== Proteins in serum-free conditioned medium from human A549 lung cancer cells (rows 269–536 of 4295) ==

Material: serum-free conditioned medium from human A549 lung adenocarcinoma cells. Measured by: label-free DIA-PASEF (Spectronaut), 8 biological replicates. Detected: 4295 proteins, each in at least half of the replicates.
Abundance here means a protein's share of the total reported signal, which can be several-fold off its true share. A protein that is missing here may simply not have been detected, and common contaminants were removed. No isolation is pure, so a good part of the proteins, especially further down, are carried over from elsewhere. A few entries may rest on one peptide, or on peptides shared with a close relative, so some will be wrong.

269. PARVA, Alpha-parvin [Q9NVD7]  0.062%
270. AHNAK, Neuroblast differentiation-associated protein AHNAK [Q09666]  0.061%
271. DNASE2, Deoxyribonuclease-2-alpha [O00115]  0.061%
272. VPS29, Vacuolar protein sorting-associated protein 29 [Q9UBQ0]  0.06%
273. LIMCH1, LIM and calponin homology domains-containing protein 1 [Q9UPQ0]  0.059%
274. EFEMP1, EGF-containing fibulin-like extracellular matrix protein 1 [Q12805]  0.059%
275. HNRNPD, Heterogeneous nuclear ribonucleoprotein D0 [Q14103]  0.059%
276. BLVRB, Flavin reductase (NADPH) [P30043]  0.059%
277. ARF3/ARF1, ADP-ribosylation factor 3 [P61204]  0.058%
278. RUVBL2, RuvB-like 2 [Q9Y230]  0.058%
279. RPS28, Small ribosomal subunit protein eS28 [P62857]  0.058%
280. SIPA1L1, Signal-induced proliferation-associated 1-like protein 1 [O43166]  0.058%
281. FDPS, Farnesyl pyrophosphate synthase [P14324]  0.058%
282. ANG, Angiogenin [P03950]  0.057%
283. PDIA6, Protein disulfide-isomerase A6 [Q15084]  0.057%
284. ACTN1, Alpha-actinin-1 [P12814]  0.057%
285. SHISA5, Protein shisa-5 [Q8N114]  0.057%
286. TGFB2, Transforming growth factor beta-2 proprotein [P61812]  0.057%
287. MUC5AC, Mucin-5AC [P98088]  0.057%
288. PSMB1, Proteasome subunit beta type-1 [P20618]  0.057%
289. PSMB4, Proteasome subunit beta type-4 [P28070]  0.056%
290. QPCT, Glutaminyl-peptide cyclotransferase [Q16769]  0.056%
291. PTGES3, Prostaglandin E synthase 3 [Q15185]  0.056%
292. ERH, Enhancer of rudimentary homolog [P84090]  0.056%
293. TP53I3, Quinone oxidoreductase PIG3 [Q53FA7]  0.056%
294. DDT, D-dopachrome decarboxylase [P30046]  0.056%
295. CAND1, Cullin-associated NEDD8-dissociated protein 1 [Q86VP6]  0.056%
296. MUC5B, Mucin-5B [Q9HC84]  0.055%
297. STMN1, Stathmin [P16949]  0.055%
298. NUTF2, Nuclear transport factor 2 [P61970]  0.055%
299. HNRNPK, Heterogeneous nuclear ribonucleoprotein K [P61978]  0.055%
300. FKBP3, Peptidyl-prolyl cis-trans isomerase FKBP3 [Q00688]  0.055%
301. H2BC12/H2BC12L/H2BC5/…, Histone H2B type 1-K [O60814]  0.055%
302. NAMPT, Nicotinamide phosphoribosyltransferase [P43490]  0.054%
303. CSTB, Cystatin-B [P04080]  0.054%
304. FSTL3, Follistatin-related protein 3 [O95633]  0.054%
305. PARK7, Parkinson disease protein 7 [Q99497]  0.054%
306. TGFB1, Transforming growth factor beta-1 proprotein [P01137]  0.054%
307. HSPB1, Heat shock protein beta-1 [P04792]  0.054%
308. PSMB6, Proteasome subunit beta type-6 [P28072]  0.053%
309. TBCB, Tubulin-folding cofactor B [Q99426]  0.053%
310. SPTAN1, Spectrin alpha chain, non-erythrocytic 1 [Q13813]  0.053%
311. PSMB2, Proteasome subunit beta type-2 [P49721]  0.053%
312. PYGM, Glycogen phosphorylase, muscle form [P11217]  0.053%
313. PLOD2, Procollagen-lysine,2-oxoglutarate 5-dioxygenase 2 [O00469]  0.053%
314. CTC1, CST complex subunit CTC1 [Q2NKJ3]  0.053%, found in 7 of 8
315. TFPI, Tissue factor pathway inhibitor [P10646]  0.053%
316. GRN, Progranulin [P28799]  0.052%
317. PSMB7, Proteasome subunit beta type-7 [Q99436]  0.052%
318. CTSC, Dipeptidyl peptidase 1 [P53634]  0.052%
319. DSG2, Desmoglein-2 [Q14126]  0.052%
320. S100A11, Protein S100-A11 [P31949]  0.052%
321. GALNT12, Polypeptide N-acetylgalactosaminyltransferase 12 [Q8IXK2]  0.052%
322. CSF1, Macrophage colony-stimulating factor 1 [P09603]  0.052%
323. POGLUT3, Protein O-glucosyltransferase 3 [Q7Z4H8]  0.052%, found in 5 of 8
324. DBI, Acyl-CoA-binding protein [P07108]  0.051%
325. COL6A1, Collagen alpha-1(VI) chain [P12109]  0.051%
326. ME1, NADP-dependent malic enzyme [P48163]  0.051%
327. MYH9, Myosin-9 [P35579]  0.051%
328. NUCKS1, Nuclear ubiquitous casein and cyclin-dependent kinase substrate 1 [Q9H1E3]  0.05%
329. ALDOC, Fructose-bisphosphate aldolase C [P09972]  0.05%
330. MAP1B, Microtubule-associated protein 1B [P46821]  0.05%
331. ACP1, Low molecular weight phosphotyrosine protein phosphatase [P24666]  0.05%
332. NACA, Nascent polypeptide-associated complex subunit alpha, muscle-specific form [E9PAV3]  0.05%
333. HSPA4, Heat shock 70 kDa protein 4 [P34932]  0.05%
334. DHX9, ATP-dependent RNA helicase A [Q08211]  0.049%
335. PIK3C3, Phosphatidylinositol 3-kinase catalytic subunit type 3 [Q8NEB9]  0.049%
336. PLS3, Plastin-3 [P13797]  0.049%
337. DDX39B, Spliceosome RNA helicase DDX39B [Q13838]  0.049%
338. BMP1, Bone morphogenetic protein 1 [P13497]  0.049%
339. UBE2V1, Ubiquitin-conjugating enzyme E2 variant 1 [Q13404]  0.049%
340. HNRNPL, Heterogeneous nuclear ribonucleoprotein L [P14866]  0.049%
341. GANAB, Neutral alpha-glucosidase AB [Q14697]  0.048%
342. OLA1, Obg-like ATPase 1 [Q9NTK5]  0.048%
343. BTD, Biotinidase [P43251]  0.048%
344. RAP1B, Ras-related protein Rap-1b [P61224]  0.048%
345. TARS1, Threonine--tRNA ligase 1, cytoplasmic [P26639]  0.048%
346. FASN, Fatty acid synthase [P49327]  0.048%
347. S100A4, Protein S100-A4 [P26447]  0.047%
348. NONO, Non-POU domain-containing octamer-binding protein [Q15233]  0.047%
349. CALU, Calumenin [O43852]  0.047%
350. CCN2, CCN family member 2 [P29279]  0.047%
351. FUBP1, Far upstream element-binding protein 1 [Q96AE4]  0.047%
352. UBE2N, Ubiquitin-conjugating enzyme E2 N [P61088]  0.047%
353. PCBP3, Poly(rC)-binding protein 3 [P57721]  0.046%
354. CLTC, Clathrin heavy chain 1 [Q00610]  0.046%
355. KPNB1, Importin subunit beta-1 [Q14974]  0.046%
356. ZFYVE19, Abscission/NoCut checkpoint regulator [Q96K21]  0.046%, found in 7 of 8
357. CCT8, T-complex protein 1 subunit theta [P50990]  0.046%
358. PDCD6IP, Programmed cell death 6-interacting protein [Q8WUM4]  0.046%
359. SF3B2, Splicing factor 3B subunit 2 [Q13435]  0.045%
360. YBX1, Y-box-binding protein 1 [P67809]  0.045%
361. PPT1, Palmitoyl-protein thioesterase 1 [P50897]  0.045%
362. NPEPPS, Puromycin-sensitive aminopeptidase [P55786]  0.045%
363. B4GAT1, Beta-1,4-glucuronyltransferase 1 [O43505]  0.045%
364. ST13, Hsc70-interacting protein [P50502]  0.045%
365. MATN3, Matrilin-3 [O15232]  0.045%
366. RPS3, Small ribosomal subunit protein uS3 [P23396]  0.045%
367. SMOC1, SPARC-related modular calcium-binding protein 1 [Q9H4F8]  0.045%
368. GAA, Lysosomal alpha-glucosidase [P10253]  0.045%
369. CYCS, Cytochrome c [P99999]  0.044%
370. SH3BGRL, Adapter SH3BGRL [O75368]  0.044%
371. GOT1, Aspartate aminotransferase, cytoplasmic [P17174]  0.044%
372. UBE2L3, Ubiquitin-conjugating enzyme E2 L3 [P68036]  0.044%
373. CNDP2, Cytosolic non-specific dipeptidase [Q96KP4]  0.043%
374. GLO1, Lactoylglutathione lyase [Q04760]  0.043%
375. HYDIN, Hydrocephalus-inducing protein homolog [Q4G0P3]  0.043%
376. RPS21, Small ribosomal subunit protein eS21 [P63220]  0.043%
377. PAFAH1B1, Platelet-activating factor acetylhydrolase IB subunit beta [P43034]  0.043%
378. RPLP2, Large ribosomal subunit protein P2 [P05387]  0.043%
379. STIP1, Stress-induced-phosphoprotein 1 [P31948]  0.043%
380. RNPEP, Aminopeptidase B [Q9H4A4]  0.043%
381. MAT2A, S-adenosylmethionine synthase isoform type-2 [P31153]  0.043%
382. SND1, Staphylococcal nuclease domain-containing protein 1 [Q7KZF4]  0.042%
383. PTPRF, Receptor-type tyrosine-protein phosphatase F [P10586]  0.042%
384. HABP2, Factor VII-activating protease [Q14520]  0.042%
385. EEF1D, Elongation factor 1-delta [P29692]  0.042%
386. GSN, Gelsolin [P06396]  0.042%
387. GBA1, Lysosomal acid glucosylceramidase [P04062]  0.042%
388. FAM53C, Protein FAM53C [Q9NYF3]  0.042%, found in 5 of 8
389. EIF4B, Eukaryotic translation initiation factor 4B [P23588]  0.042%
390. SDCBP, Syntenin-1 [O00560]  0.042%
391. USP5, Ubiquitin carboxyl-terminal hydrolase 5 [P45974]  0.042%
392. LYPLA1, Acyl-protein thioesterase 1 [O75608]  0.041%
393. OLFML2A, Olfactomedin-like protein 2A [Q68BL7]  0.041%
394. CLTA, Clathrin light chain A [P09496]  0.041%
395. YIPF3, Protein YIPF3 [Q9GZM5]  0.041%, found in 6 of 8
396. TRIM28, Transcription intermediary factor 1-beta [Q13263]  0.041%
397. RAC1, Ras-related C3 botulinum toxin substrate 1 [P63000]  0.041%
398. LDLR, Low-density lipoprotein receptor [P01130]  0.041%
399. LXN, Latexin [Q9BS40]  0.041%
400. DCBLD2, Discoidin, CUB and LCCL domain-containing protein 2 [Q96PD2]  0.041%
401. BOLA2, BolA-like protein 2 [Q9H3K6]  0.04%
402. ATRN, Attractin [O75882]  0.04%
403. PLOD3, Multifunctional procollagen lysine hydroxylase and glycosyltransferase LH3 [O60568]  0.04%
404. COL5A1, Collagen alpha-1(V) chain [P20908]  0.04%
405. NPM1, Nucleophosmin [P06748]  0.04%
406. HMGA1, High mobility group protein HMG-I/HMG-Y [P17096]  0.039%
407. RAB11FIP1, Rab11 family-interacting protein 1 [Q6WKZ4]  0.039%
408. SRI, Sorcin [P30626]  0.039%
409. XRCC6, X-ray repair cross-complementing protein 6 [P12956]  0.039%
410. BLVRA, Biliverdin reductase A [P53004]  0.039%
411. COL7A1, Collagen alpha-1(VII) chain [Q02388]  0.039%
412. SSB, Lupus La protein [P05455]  0.039%
413. RBMX, RNA-binding motif protein, X chromosome [P38159]  0.039%
414. PRDX4, Peroxiredoxin-4 [Q13162]  0.038%
415. PSMA3, Proteasome subunit alpha type-3 [P25788]  0.038%
416. HTRA1, Serine protease HTRA1 [Q92743]  0.038%
417. PCBD1, Pterin-4-alpha-carbinolamine dehydratase [P61457]  0.038%
418. HDGF, Hepatoma-derived growth factor [P51858]  0.038%
419. UBE2I, SUMO-conjugating enzyme UBC9 [P63279]  0.038%
420. RPLP0, Large ribosomal subunit protein uL10 [P05388]  0.038%
421. ARPC2, Actin-related protein 2/3 complex subunit 2 [O15144]  0.038%
422. TRIOBP, TRIO and F-actin-binding protein [Q9H2D6]  0.038%
423. CCT2, T-complex protein 1 subunit beta [P78371]  0.038%
424. TPM3, Tropomyosin alpha-3 chain [P06753]  0.037%
425. CBR3, Carbonyl reductase [NADPH] 3 [O75828]  0.037%
426. CCT4, T-complex protein 1 subunit delta [P50991]  0.037%
427. MINPP1, Multiple inositol polyphosphate phosphatase 1 [Q9UNW1]  0.037%
428. ARPC3, Actin-related protein 2/3 complex subunit 3 [O15145]  0.037%
429. SLIT1, Slit homolog 1 protein [O75093]  0.037%
430. MFGE8, Lactadherin [Q08431]  0.037%
431. PSMB3, Proteasome subunit beta type-3 [P49720]  0.037%
432. PGM1, Phosphoglucomutase-1 [P36871]  0.037%
433. PAICS, Bifunctional phosphoribosylaminoimidazole carboxylase/phosphoribosylaminoimidazole succinocarboxamide synthetase [P22234]  0.037%
434. UBE2K, Ubiquitin-conjugating enzyme E2 K [P61086]  0.037%
435. LMNB1, Lamin-B1 [P20700]  0.037%
436. FAT2, Protocadherin Fat 2 [Q9NYQ8]  0.037%, found in 5 of 8
437. H1-4, Histone H1.4 [P10412]  0.036%
438. BCAM, Basal cell adhesion molecule [P50895]  0.036%
439. RNH1, Ribonuclease inhibitor [P13489]  0.036%
440. NIT2, Omega-amidase NIT2 [Q9NQR4]  0.036%
441. MET, Hepatocyte growth factor receptor [P08581]  0.036%
442. SQSTM1, Sequestosome-1 [Q13501]  0.036%
443. PAPPA, Pappalysin-1 [Q13219]  0.036%
444. HPRT1, Hypoxanthine-guanine phosphoribosyltransferase [P00492]  0.036%
445. CORO1C, Coronin-1C [Q9ULV4]  0.036%
446. MAPRE1, Microtubule-associated protein RP/EB family member 1 [Q15691]  0.036%
447. PSAT1, Phosphoserine aminotransferase [Q9Y617]  0.036%
448. RCN1, Reticulocalbin-1 [Q15293]  0.036%
449. GALNT4, Polypeptide N-acetylgalactosaminyltransferase 4 [Q8N4A0]  0.035%
450. ESD, S-formylglutathione hydrolase [P10768]  0.035%
451. PRCP, Lysosomal Pro-X carboxypeptidase [P42785]  0.035%
452. C1QBP, Complement component 1 Q subcomponent-binding protein, mitochondrial [Q07021]  0.035%
453. PDCD5, Programmed cell death protein 5 [O14737]  0.035%
454. PPCS, Phosphopantothenate--cysteine ligase [Q9HAB8]  0.035%
455. FUS, RNA-binding protein FUS [P35637]  0.035%
456. TXNL1, Thioredoxin-like protein 1 [O43396]  0.035%
457. CFH, Complement factor H [P08603]  0.035%
458. PLOD1, Procollagen-lysine,2-oxoglutarate 5-dioxygenase 1 [Q02809]  0.035%
459. CS, Citrate synthase, mitochondrial [O75390]  0.034%
460. TGM2, Protein-glutamine gamma-glutamyltransferase 2 [P21980]  0.034%
461. ATP6AP2, Renin receptor [O75787]  0.034%
462. TCP1, T-complex protein 1 subunit alpha [P17987]  0.034%
463. CAST, Calpastatin [P20810]  0.034%
464. ST6GAL2, Beta-galactoside alpha-2,6-sialyltransferase 2 [Q96JF0]  0.034%
465. ALS2CL, ALS2 C-terminal-like protein [Q60I27]  0.034%
466. PFN2, Profilin-2 [P35080]  0.034%
467. RNASE4, Ribonuclease 4 [P34096]  0.034%
468. SERBP1, SERPINE1 mRNA-binding protein 1 [Q8NC51]  0.034%
469. MTDH, Protein LYRIC [Q86UE4]  0.034%
470. PLTP, Phospholipid transfer protein [P55058]  0.034%
471. F10, Coagulation factor X [P00742]  0.034%
472. PCSK9, Proprotein convertase subtilisin/kexin type 9 [Q8NBP7]  0.033%
473. SYNCRIP, Heterogeneous nuclear ribonucleoprotein Q [O60506]  0.033%
474. MAP4, Microtubule-associated protein 4 [P27816]  0.033%
475. TMPO, Lamina-associated polypeptide 2, isoforms beta/gamma [P42167]  0.033%
476. ADAM17, Disintegrin and metalloproteinase domain-containing protein 17 [P78536]  0.033%
477. ADH5, Alcohol dehydrogenase class-3 [P11766]  0.033%
478. RANBP1, Ran-specific GTPase-activating protein [P43487]  0.033%
479. SFN, 14-3-3 protein sigma [P31947]  0.033%
480. IQGAP1, Ras GTPase-activating-like protein IQGAP1 [P46940]  0.033%
481. LMNB2, Lamin-B2 [Q03252]  0.032%
482. FBN2, Fibrillin-2 [P35556]  0.032%
483. PPP2R1A, Serine/threonine-protein phosphatase 2A 65 kDa regulatory subunit A alpha isoform [P30153]  0.032%
484. FAH, Fumarylacetoacetase [P16930]  0.032%
485. EEF1B2, Elongation factor 1-beta [P24534]  0.032%
486. S100A10, Protein S100-A10 [P60903]  0.032%
487. GALM, Galactose mutarotase [Q96C23]  0.032%
488. C1RL, Complement C1r subcomponent-like protein [Q9NZP8]  0.032%
489. JPT2, Jupiter microtubule associated homolog 2 [Q9H910]  0.032%
490. EIF2S1, Eukaryotic translation initiation factor 2 subunit 1 [P05198]  0.032%
491. CFL2, Cofilin-2 [Q9Y281]  0.032%
492. SFPQ, Splicing factor, proline- and glutamine-rich [P23246]  0.032%
493. ACTR2, Actin-related protein 2 [P61160]  0.032%
494. HMGB3, High mobility group protein B3 [O15347]  0.031%
495. GLRX3, Glutaredoxin-3 [O76003]  0.031%
496. PROCR, Endothelial protein C receptor [Q9UNN8]  0.031%
497. PRDX3, Thioredoxin-dependent peroxide reductase, mitochondrial [P30048]  0.031%
498. NBL1, Neuroblastoma suppressor of tumorigenicity 1 [P41271]  0.031%
499. PGLS, 6-phosphogluconolactonase [O95336]  0.031%
500. CRIM1, Cysteine-rich motor neuron 1 protein [Q9NZV1]  0.031%
501. NUDC, Nuclear migration protein nudC [Q9Y266]  0.031%
502. CAPZB, F-actin-capping protein subunit beta [P47756]  0.031%
503. GSS, Glutathione synthetase [P48637]  0.031%
504. MYL6, Myosin light polypeptide 6 [P60660]  0.031%
505. PEPD, Xaa-Pro dipeptidase [P12955]  0.031%
506. CD46, Membrane cofactor protein [P15529]  0.031%, found in 7 of 8
507. COL3A1, Collagen alpha-1(III) chain [P02461]  0.031%
508. EIF1AX, Eukaryotic translation initiation factor 1A, X-chromosomal [P47813]  0.031%
509. CTTN, Src substrate cortactin [Q14247]  0.031%
510. PTGR1, Prostaglandin reductase 1 [Q14914]  0.031%
511. PRKCSH, Glucosidase 2 subunit beta [P14314]  0.031%
512. ARPC1B, Actin-related protein 2/3 complex subunit 1B [O15143]  0.031%
513. CSE1L, Exportin-2 [P55060]  0.031%
514. MAGOHB, Protein mago nashi homolog 2 [Q96A72]  0.031%
515. EFHD2, EF-hand domain-containing protein D2 [Q96C19]  0.031%
516. CAP1, Adenylyl cyclase-associated protein 1 [Q01518]  0.031%
517. RTN4, Reticulon-4 [Q9NQC3]  0.031%
518. GLOD4, Glyoxalase domain-containing protein 4 [Q9HC38]  0.031%
519. DPP3, Dipeptidyl peptidase 3 [Q9NY33]  0.03%
520. CAPZA1, F-actin-capping protein subunit alpha-1 [P52907]  0.03%
521. AKR1A1, Aldo-keto reductase family 1 member A1 [P14550]  0.03%
522. VAT1, Synaptic vesicle membrane protein VAT-1 homolog [Q99536]  0.03%
523. ASAH1, Acid ceramidase [Q13510]  0.03%
524. PGP, Glycerol-3-phosphate phosphatase [A6NDG6]  0.03%
525. DDB1, DNA damage-binding protein 1 [Q16531]  0.03%
526. ANP32B, Acidic leucine-rich nuclear phosphoprotein 32 family member B [Q92688]  0.03%
527. VCAN, Versican core protein [P13611]  0.03%
528. GALNT10, Polypeptide N-acetylgalactosaminyltransferase 10 [Q86SR1]  0.03%
529. DCTPP1, dCTP pyrophosphatase 1 [Q9H773]  0.03%
530. MARCKS, Myristoylated alanine-rich C-kinase substrate [P29966]  0.029%
531. TBCA, Tubulin-specific chaperone A [O75347]  0.029%
532. TMA7, Translation machinery-associated protein 7 [Q9Y2S6]  0.029%
533. ALYREF, THO complex subunit 4 [Q86V81]  0.029%
534. PDLIM1, PDZ and LIM domain protein 1 [O00151]  0.029%
535. AK2, Adenylate kinase 2, mitochondrial [P54819]  0.029%
536. NRP2, Neuropilin-2 [O60462]  0.029%